Pseudomonas phage phiKZ Q8SD93 PHIKZ069

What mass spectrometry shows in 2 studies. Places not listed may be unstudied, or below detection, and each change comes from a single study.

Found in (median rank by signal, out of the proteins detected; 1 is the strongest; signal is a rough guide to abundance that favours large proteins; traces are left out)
cultured cells (Pseudomonas aeruginosa with Pseudomonas phage phiKZ) — #530 of 3000 (2 studies, 200 to 860)

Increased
phiKZ infection (5 min) vs uninfected, without Juk, in Pseudomonas aeruginosa cells grown in culture: 8.4× (n=3)

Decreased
Juk-expressing vs Juk-lacking cells, both infected with phiKZ for 5 min, in Pseudomonas aeruginosa cells grown in culture: 5.7× (n=3)